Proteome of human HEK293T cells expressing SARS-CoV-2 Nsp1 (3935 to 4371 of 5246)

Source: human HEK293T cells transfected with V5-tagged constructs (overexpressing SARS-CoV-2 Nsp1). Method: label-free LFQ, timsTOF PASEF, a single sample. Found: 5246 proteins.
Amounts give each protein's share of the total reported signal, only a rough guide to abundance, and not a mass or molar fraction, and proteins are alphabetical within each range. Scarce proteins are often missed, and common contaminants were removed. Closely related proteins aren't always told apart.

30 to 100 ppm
Gene,Description
ACTBL2,Beta-actin-like protein 2
ARHGAP11A,Rho GTPase-activating protein 11A
NMNAT1,Nicotinamide/nicotinic acid mononucleotide adenylyltransferase 1
QPCTL,Glutaminyl-peptide cyclotransferase-like protein
R3HCC1L,Coiled-coil domain-containing protein R3HCC1L
SIAE,Sialate O-acetylesterase
SUOX,"Sulfite oxidase, mitochondrial"
TNRC6C,Trinucleotide repeat-containing gene 6C protein
UGT8,2-hydroxyacylsphingosine 1-beta-galactosyltransferase
YTHDF1,YTH domain-containing family protein 1

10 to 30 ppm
Gene name,Protein
ABCB10,"ATP-binding cassette sub-family B member 10, mitochondrial"
ABHD12,Lysophosphatidylserine lipase ABHD12
ABL2,Tyrosine-protein kinase ABL2
ABRAXAS2,BRISC complex subunit Abraxas 2
ACSF2,"Medium-chain acyl-CoA ligase ACSF2, mitochondrial"
ACTR6,Actin-related protein 6
ADAM10,Disintegrin and metalloproteinase domain-containing protein 10
ADD2,Beta-adducin
ADD3,Gamma-adducin
AKAP13,A-kinase anchor protein 13
ANAPC10,Anaphase-promoting complex subunit 10
ANKRD52,Serine/threonine-protein phosphatase 6 regulatory ankyrin repeat subunit C
ANKS1A,Ankyrin repeat and SAM domain-containing protein 1A
ANKZF1,tRNA endonuclease ANKZF1
APAF1,Apoptotic protease-activating factor 1
APC,Adenomatous polyposis coli protein
APP,Amyloid-beta precursor protein
ARF5,ADP-ribosylation factor 5
ARFGAP2,ADP-ribosylation factor GTPase-activating protein 2
ARFGEF1,Brefeldin A-inhibited guanine nucleotide-exchange protein 1
ARG2,"Arginase-2, mitochondrial"
ARHGAP8,Rho GTPase-activating protein 8
ARHGEF1,Rho guanine nucleotide exchange factor 1
ARID3A,AT-rich interactive domain-containing protein 3A
ARMC10,Armadillo repeat-containing protein 10
ASPSCR1,Tether containing UBX domain for GLUT4
ASS1,Argininosuccinate synthase
ATAD2,ATPase family AAA domain-containing protein 2
ATP2C1,Calcium-transporting ATPase type 2C member 1
ATP7B,Copper-transporting ATPase 2
ATRX,Transcriptional regulator ATRX
BARD1,BRCA1-associated RING domain protein 1
BBS1,BBSome complex member BBS1
BCOR,BCL-6 corepressor
BICRA,BRD4-interacting chromatin-remodeling complex-associated protein
BTN2A1,Butyrophilin subfamily 2 member A1
C1orf50,Uncharacterized protein C1orf50
C9orf78,Splicing factor C9orf78
CACUL1,CDK2-associated and cullin domain-containing protein 1
CAPN1,Calpain-1 catalytic subunit
CASC3,Protein CASC3
CASK,Peripheral plasma membrane protein CASK
CASKIN2,Caskin-2
CASP6,Caspase-6
CASTOR2,Cytosolic arginine sensor for mTORC1 subunit 2
CCNL1,Cyclin-L1
CCNT2,Cyclin-T2
CCZ1/CCZ1B,Vacuolar fusion protein CCZ1 homolog
CD9,CD9 antigen
CDC16,Cell division cycle protein 16 homolog
CDC45,Cell division control protein 45 homolog
CDCA2,Cell division cycle-associated protein 2
CDK5RAP1,Mitochondrial tRNA methylthiotransferase CDK5RAP1
CEMIP2,Cell surface hyaluronidase CEMIP2
CENPB,Major centromere autoantigen B
CENPF,Centromere protein F
CENPK,Centromere protein K
CENPU,Centromere protein U
CHD8,Chromodomain-helicase-DNA-binding protein 8
CHMP5,Charged multivesicular body protein 5
CIR1,Corepressor interacting with RBPJ 1
CKAP2,Cytoskeleton-associated protein 2
CLASRP,CLK4-associating serine/arginine rich protein
CLCN3,H(+)/Cl(-) exchange transporter 3
CLK3,Dual specificity protein kinase CLK3
CNNM3,Metal transporter CNNM3
CNOT10,CCR4-NOT transcription complex subunit 10
CNOT11,CCR4-NOT transcription complex subunit 11
CNOT7,CCR4-NOT transcription complex subunit 7
COMMD5,COMM domain-containing protein 5
COPS7A,COP9 signalosome complex subunit 7a
COQ8A,"Atypical kinase COQ8A, mitochondrial"
COTL1,Coactosin-like protein
CPT1A,"Carnitine O-palmitoyltransferase 1, liver isoform"
CROT,Peroxisomal carnitine O-octanoyltransferase
CSNK1G3/CSNK1G2,Casein kinase I isoform gamma-3
CTDP1,RNA polymerase II subunit A C-terminal domain phosphatase
CYB5R4,Cytochrome b5 reductase 4
DAGLB,Diacylglycerol lipase-beta
DDX11/DDX12P/DDX11L8,ATP-dependent DNA helicase DDX11
DENND4C,DENN domain-containing protein 4C
DGLUCY,"D-glutamate cyclase, mitochondrial"
DIP2B,Disco-interacting protein 2 homolog B
DIS3L,DIS3-like exonuclease 1
DIS3L2,DIS3-like exonuclease 2
DNAAF10,Dynein axonemal assembly factor 10
DNAJC1,DnaJ homolog subfamily C member 1
DNAJC21,DnaJ homolog subfamily C member 21
DROSHA,Ribonuclease 3
DUS1L,tRNA-dihydrouridine(16/17) synthase [NAD(P)(+)]-like
DXO,Decapping and exoribonuclease protein
DYNC1LI2,Cytoplasmic dynein 1 light intermediate chain 2
DYNC2LI1,Cytoplasmic dynein 2 light intermediate chain 1
ECD,Protein ecdysoneless homolog
EDRF1,Erythroid differentiation-related factor 1
EEF1AKMT4,EEF1A lysine methyltransferase 4
EEFSEC,Selenocysteine-specific elongation factor
EIF2AK4,eIF-2-alpha kinase GCN2
EIF4E2,Eukaryotic translation initiation factor 4E type 2
ELP4,Elongator complex protein 4
ENO2,Gamma-enolase
ENPP4,Bis(5'-adenosyl)-triphosphatase ENPP4
EPHB4,Ephrin type-B receptor 4
ERAL1,"GTPase Era, mitochondrial"
ERCC3,General transcription and DNA repair factor IIH helicase/translocase subunit XPB
EXOC6,Exocyst complex component 6
EXOC6B,Exocyst complex component 6B
EXOC7,Exocyst complex component 7
FAM83H,Protein FAM83H
FCF1,rRNA-processing protein FCF1 homolog
FHL3,Four and a half LIM domains protein 3
FKBP14,Peptidyl-prolyl cis-trans isomerase FKBP14
FLRT3,Leucine-rich repeat transmembrane protein FLRT3
FOXJ3,Forkhead box protein J3
FOXK2,Forkhead box protein K2
FOXP1,Forkhead box protein P1
FOXP4,Forkhead box protein P4
FRYL,Protein furry homolog-like
FTSJ1,tRNA (cytidine(32)/guanosine(34)-2'-O)-methyltransferase
FUCA1,Tissue alpha-L-fucosidase
FUCA2,Plasma alpha-L-fucosidase
FUT8,"Alpha-(1,6)-fucosyltransferase"
FYN,Tyrosine-protein kinase Fyn
FYTTD1,UAP56-interacting factor
GCC1,GRIP and coiled-coil domain-containing protein 1
GGT7,Glutathione hydrolase 7
GNB1L,Guanine nucleotide-binding protein subunit beta-like protein 1
GNB4,Guanine nucleotide-binding protein subunit beta-4
GOLGA7,Golgin subfamily A member 7
GOLPH3,Golgi phosphoprotein 3
GPATCH1,G patch domain-containing protein 1
GPR180,Integral membrane protein GPR180
GPR50,Melatonin-related receptor
GPRASP2/GPRASP1,G-protein coupled receptor-associated sorting protein 2
GPX1,Glutathione peroxidase 1
GTF2A1,Transcription initiation factor IIA subunit 1
GTF2H1,General transcription factor IIH subunit 1
GTF2H2C/GTF2H2,General transcription factor IIH subunit 2-like protein
GUK1,Guanylate kinase
GUSB,Beta-glucuronidase
H6PD,GDH/6PGL endoplasmic bifunctional protein
HAUS5,HAUS augmin-like complex subunit 5
HAUS7,HAUS augmin-like complex subunit 7
HEATR6,HEAT repeat-containing protein 6
HIRIP3,HIRA-interacting protein 3
HM13,Signal peptide peptidase
HOMER1,Homer protein homolog 1
HOMEZ,Homeobox and leucine zipper protein Homez
HOXA13,Homeobox protein Hox-A13
HOXA5,Homeobox protein Hox-A5
HPCAL1,Hippocalcin-like protein 1
HPS6,BLOC-2 complex member HPS6
HS1BP3,HCLS1-binding protein 3
HSPB1,Heat shock protein beta-1
ICE1,Little elongation complex subunit 1
IFT172,Intraflagellar transport protein 172 homolog
IFT25,Intraflagellar transport protein 25 homolog
IGF1R,Insulin-like growth factor 1 receptor
IMP3,U3 small nucleolar ribonucleoprotein protein IMP3
INTS11,Integrator complex subunit 11
INTS15,Integrator complex subunit 15
IPO13,Importin-13
IQGAP3,Ras GTPase-activating-like protein IQGAP3
IREB2,Iron-responsive element-binding protein 2
ITGAV,Integrin alpha-V
ITPR2,"Inositol 1,4,5-trisphosphate-gated calcium channel ITPR2"
ITSN2,Intersectin-2
KANSL2,KAT8 regulatory NSL complex subunit 2
KATNA1,Katanin p60 ATPase-containing subunit A1
KCTD6,BTB/POZ domain-containing protein KCTD6
KIAA2013,Uncharacterized protein KIAA2013
KIDINS220,Kinase D-interacting substrate of 220 kDa
KIF13B,Kinesin-like protein KIF13B
KIF22,Kinesin-like protein KIF22
KLC4,Kinesin light chain 4
KMT2C,Histone-lysine N-methyltransferase 2C
KMT2D,Histone-lysine N-methyltransferase 2D
LENG8,Leukocyte receptor cluster member 8
LHPP,Phospholysine phosphohistidine inorganic pyrophosphate phosphatase
LPCAT4,Lysophospholipid acyltransferase LPCAT4
LRATD2,Protein LRATD2
LRCH2,Leucine-rich repeat and calponin homology domain-containing protein 2
LRRC1,Leucine-rich repeat-containing protein 1
LRRC8A,Volume-regulated anion channel subunit LRRC8A
LRSAM1,E3 ubiquitin-protein ligase LRSAM1
LYN,Tyrosine-protein kinase Lyn
MAD2L1,Mitotic spindle assembly checkpoint protein MAD2A
MAN1A1,"Mannosyl-oligosaccharide 1,2-alpha-mannosidase IA"
MAP4K4,non-specific serine/threonine protein kinase
MAP7D3,MAP7 domain-containing protein 3
MAP9,Microtubule-associated protein 9
MARK1,Serine/threonine-protein kinase MARK1
MBD4,Methyl-CpG-binding domain protein 4
MBOAT2,Membrane-bound glycerophospholipid O-acyltransferase 2
MCCC1,"Methylcrotonoyl-CoA carboxylase subunit alpha, mitochondrial"
MED10,Mediator of RNA polymerase II transcription subunit 10
MED24,Mediator of RNA polymerase II transcription subunit 24
MGA,MAX gene-associated protein
MGAT2,"Alpha-1,6-mannosyl-glycoprotein 2-beta-N-acetylglucosaminyltransferase"
MGST3,"Glutathione S-transferase 3, mitochondrial"
MICAL3,[F-actin]-monooxygenase MICAL3
MICU1,"Calcium uptake protein 1, mitochondrial"
MLLT3,Protein AF-9
MPDZ,Multiple PDZ domain protein
MPP1,55 kDa erythrocyte membrane protein
MRPL20,Large ribosomal subunit protein bL20m
MRPL21,Large ribosomal subunit protein bL21m
MRPL54,Large ribosomal subunit protein mL54
MTA3,Metastasis-associated protein MTA3
MTIF2,"Translation initiation factor IF-2, mitochondrial"
MTMR12,Myotubularin-related protein 12
MTMR2,"Phosphatidylinositol-3,5-bisphosphate 3-phosphatase MTMR2"
MTRR,Methionine synthase reductase
MYDGF,Myeloid-derived growth factor
MYO19,Unconventional myosin-XIX
MYSM1,Deubiquitinase MYSM1
NAA16,"N-alpha-acetyltransferase 16, NatA auxiliary subunit"
NADSYN1,Glutamine-dependent NAD(+) synthetase
NAT1,Arylamine N-acetyltransferase 1
NAXD,ATP-dependent (S)-NAD(P)H-hydrate dehydratase
NBAS,NBAS subunit of NRZ tethering complex
NCAPH2,Condensin-2 complex subunit H2
NCEH1,Neutral cholesterol ester hydrolase 1
NCR3LG1,Natural cytotoxicity triggering receptor 3 ligand 1
NDE1,Nuclear distribution protein nudE homolog 1
NDUFAF6,"NADH dehydrogenase (ubiquinone) complex I, assembly factor 6"
NDUFAF7,"Protein arginine methyltransferase NDUFAF7, mitochondrial"
NDUFB8,"NADH dehydrogenase [ubiquinone] 1 beta subcomplex subunit 8, mitochondrial"
NECAP1,Adaptin ear-binding coat-associated protein 1
NECTIN3,Nectin-3
NEK1,Serine/threonine-protein kinase Nek1
NFKB2,Nuclear factor NF-kappa-B p100 subunit
NKTR,NK-tumor recognition protein
NMRAL1,NmrA-like family domain-containing protein 1
NPC2,NPC intracellular cholesterol transporter 2
NR2C2AP,Nuclear receptor 2C2-associated protein
NR3C1,Glucocorticoid receptor
OBI1,ORC ubiquitin ligase 1
OBSL1,Obscurin-like protein 1
ORC1,Origin recognition complex subunit 1
OSBPL2,Oxysterol-binding protein-related protein 2
OSBPL6,Oxysterol-binding protein-related protein 6
OTUD3,OTU domain-containing protein 3
OTUD5,OTU domain-containing protein 5
OXSR1,Serine/threonine-protein kinase OSR1
P3H4,Endoplasmic reticulum protein SC65
PAGR1,PAXIP1-associated glutamate-rich protein 1
PARP2,Poly [ADP-ribose] polymerase 2
PCCB,"Propionyl-CoA carboxylase beta chain, mitochondrial"
PCGF6,Polycomb group RING finger protein 6
PCID2,PCI domain-containing protein 2
PCNT,Pericentrin
PCYT1A,Choline-phosphate cytidylyltransferase A
PDIA5,Protein disulfide-isomerase A5
PDSS2,All trans-polyprenyl-diphosphate synthase PDSS2
PEX16,Peroxisomal membrane protein PEX16
PEX5,Peroxisomal targeting signal 1 receptor
PHF14,PHD finger protein 14
PHF8,Histone lysine demethylase PHF8
PIGT,GPI-anchor transamidase component PIGT
PIKFYVE,1-phosphatidylinositol 3-phosphate 5-kinase
PIP4K2A,Phosphatidylinositol 5-phosphate 4-kinase type-2 alpha
PKP4,Plakophilin-4
PLA2G4A,Cytosolic phospholipase A2
PLXNA1,Plexin-A1
PNO1,RNA-binding protein PNO1
PNPLA6,Patatin-like phospholipase domain-containing protein 6
POFUT2,GDP-fucose protein O-fucosyltransferase 2
POGLUT1,Protein O-glucosyltransferase 1
POGLUT2,Protein O-glucosyltransferase 2
POLR2J/POLR2J2/POLR2J3,DNA-directed RNA polymerase II subunit RPB11-a
POMGNT2,"Protein O-linked-mannose beta-1,4-N-acetylglucosaminyltransferase 2"
POMT1,Protein O-mannosyl-transferase 1
PPCDC,Phosphopantothenoylcysteine decarboxylase
PPIG,Peptidyl-prolyl cis-trans isomerase G
PPM1A,Protein phosphatase 1A
PPME1,Protein phosphatase methylesterase 1
PPP1R21,Protein phosphatase 1 regulatory subunit 21
PRC1,Protein regulator of cytokinesis 1
PRKAB2,5'-AMP-activated protein kinase subunit beta-2
PRKAR1A,cAMP-dependent protein kinase type I-alpha regulatory subunit
PRKD1,Serine/threonine-protein kinase D1
PRMT9,Protein arginine N-methyltransferase 9
PURB,Transcriptional regulator protein Pur-beta
R3HCC1,R3H and coiled-coil domain-containing protein 1
R3HDM1,R3H domain-containing protein 1
RAB11FIP5,Rab11 family-interacting protein 5
RAB18,Ras-related protein Rab-18
RAB24,Ras-related protein Rab-24
RAB33B,Ras-related protein Rab-33B
RABGAP1L,Rab GTPase-activating protein 1-like
RALA,Ras-related protein Ral-A
RANBP10,Ran-binding protein 10
RASAL2,Ras GTPase-activating protein nGAP
RB1CC1,RB1-inducible coiled-coil protein 1
RBFA,"Putative ribosome-binding factor A, mitochondrial"
RBM19,Probable RNA-binding protein 19
RBM45,RNA-binding protein 45
RBP1,Retinol-binding protein 1
RBX1,E3 ubiquitin-protein ligase RBX1
RC3H1,Roquin-1
RCCD1,RCC1 domain-containing protein 1
RCL1,RNA 3'-terminal phosphate cyclase-like protein
RDH14,Retinol dehydrogenase 14
RER1,Protein RER1
RFX1,MHC class II regulatory factor RFX1
RIC8A,Chaperone Ric-8A
RIDA,2-iminobutanoate/2-iminopropanoate deaminase
RIPK2,Receptor-interacting serine/threonine-protein kinase 2
RLIG1,RNA ligase 1
RNASEL,2-5A-dependent ribonuclease
RNF214,RING finger protein 214
RP9,Retinitis pigmentosa 9 protein
RPAP1,RNA polymerase II-associated protein 1
RPAP3,RNA polymerase II-associated protein 3
RPF1,Ribosome production factor 1
RPS6KB1,Ribosomal protein S6 kinase beta-1
RPS6KB2,Ribosomal protein S6 kinase beta-2
RPUSD2,Pseudouridylate synthase RPUSD2
RSU1,Ras suppressor protein 1
RTTN,Rotatin
RYBP,RING1 and YY1-binding protein
SALL1,Sal-like protein 1
SBF2,Myotubularin-related protein 13
SBNO1,Protein strawberry notch homolog 1
SCRN2,Secernin-2
SDK2,Protein sidekick-2
SELENOM,Selenoprotein M
SEPTIN8,Septin-8
SIPA1,Signal-induced proliferation-associated protein 1
SIRPB1/SIRPA,Signal-regulatory protein beta-1 isoform 3
SLC25A17,Peroxisomal membrane protein PMP34
SLC27A2,Long-chain fatty acid transport protein 2
SLC30A1,Proton-coupled zinc antiporter SLC30A1
SLC33A1,Acetyl-coenzyme A transporter 1
SLC39A10,Zinc transporter ZIP10
SMG1,Serine/threonine-protein kinase SMG1
SMG7,Nonsense-mediated mRNA decay factor SMG7
SMG8,Nonsense-mediated mRNA decay factor SMG8
SMG9,Nonsense-mediated mRNA decay factor SMG9
SMN1,Survival motor neuron protein
SMPDL3B,Acid sphingomyelinase-like phosphodiesterase 3b
SMYD3,Histone-lysine N-methyltransferase SMYD3
SNX18,Sorting nexin-18
SP1,Transcription factor Sp1
SPAG5,Sperm-associated antigen 5
SPATS2L,SPATS2-like protein
SPG21,Maspardin
SQLE,Squalene monooxygenase
SQSTM1,Sequestosome-1
SREK1,Splicing regulatory glutamine/lysine-rich protein 1
SRR,Serine racemase
STAM2,Signal transducing adapter molecule 2
STEAP3,Metalloreductase STEAP3
STK11IP,Serine/threonine-protein kinase 11-interacting protein
STK3,Serine/threonine-protein kinase 3
STK39,STE20/SPS1-related proline-alanine-rich protein kinase
STOM,Stomatin
SUGP1,SURP and G-patch domain-containing protein 1
SUPT7L,STAGA complex 65 subunit gamma
SURF6,Surfeit locus protein 6
SUSD5,Sushi domain-containing protein 5
SUZ12,Polycomb protein SUZ12
SYF2,Pre-mRNA-splicing factor SYF2
TACC2,Transforming acidic coiled-coil-containing protein 2
TANC1,Protein TANC1
TAOK2,Serine/threonine-protein kinase TAO2
TAOK3,Serine/threonine-protein kinase TAO3
TARS3,"Threonine--tRNA ligase 2, cytoplasmic"
TASOR2,Protein TASOR 2
TAX1BP1,Tax1-binding protein 1
TBC1D2B,TBC1 domain family member 2B
TDP2,Tyrosyl-DNA phosphodiesterase 2
THAP4,Peroxynitrite isomerase THAP4
TMEM14C,Transmembrane protein 14C
TMEM259,Membralin
TMEM38B,Trimeric intracellular cation channel type B
TMLHE,"Trimethyllysine dioxygenase, mitochondrial"
TOE1,Target of EGR1 protein 1
TOLLIP,Toll-interacting protein
TONSL,Tonsoku-like protein
TOR1A,Torsin-1A
TOR1B,Torsin-1B
TOR3A,Torsin-3A
TPBG,Trophoblast glycoprotein
TPX2,Targeting protein for Xklp2
TRADD,Tumor necrosis factor receptor type 1-associated DEATH domain protein
TRAPPC1,Trafficking protein particle complex subunit 1
TRAPPC8,Trafficking protein particle complex subunit 8
TRIM32,E3 ubiquitin-protein ligase TRIM32
TRUB1,Pseudouridylate synthase TRUB1
TTC38,Tetratricopeptide repeat protein 38
TTK,Dual specificity protein kinase TTK
TUBGCP4,Gamma-tubulin complex component 4
TUBGCP6,Gamma-tubulin complex component 6
TUT4,Terminal uridylyltransferase 4
TUT7,Terminal uridylyltransferase 7
TXNDC11,Thioredoxin domain-containing protein 11
TYW1,S-adenosyl-L-methionine-dependent tRNA 4-demethylwyosine synthase TYW1
UACA,Uveal autoantigen with coiled-coil domains and ankyrin repeats
UBE2Z,Ubiquitin-conjugating enzyme E2 Z
UBN2,Ubinuclein-2
UBR1,E3 ubiquitin-protein ligase UBR1
UBR2,E3 ubiquitin-protein ligase UBR2
UBR7,Putative E3 ubiquitin-protein ligase UBR7
UBTD2,Ubiquitin domain-containing protein 2
UBXN6,UBX domain-containing protein 6
USF2,Upstream stimulatory factor 2
USP47,Ubiquitin carboxyl-terminal hydrolase 47
WDR24,GATOR2 complex protein WDR24
XIAP,E3 ubiquitin-protein ligase XIAP
XPR1,Solute carrier family 53 member 1
XRCC3,DNA repair protein XRCC3
YIPF5,Protein YIPF5
YRDC,Threonylcarbamoyl-AMP synthase
ZBED1,E3 SUMO-protein ligase ZBED1
ZBTB11,Zinc finger and BTB domain-containing protein 11
ZFP91,E3 ubiquitin-protein ligase ZFP91
ZFPL1,Zinc finger protein-like 1
ZFX/ZFY,Zinc finger X-chromosomal protein
ZHX2,Zinc fingers and homeoboxes protein 2
ZMYM1,Zinc finger MYM-type protein 1
ZMYND11,Zinc finger MYND domain-containing protein 11
ZNF281,Zinc finger protein 281
ZNF330,Zinc finger protein 330
ZNF830,Zinc finger protein 830
ZRSR2/ZRSR2P1,U2 small nuclear ribonucleoprotein auxiliary factor 35 kDa subunit-related protein 2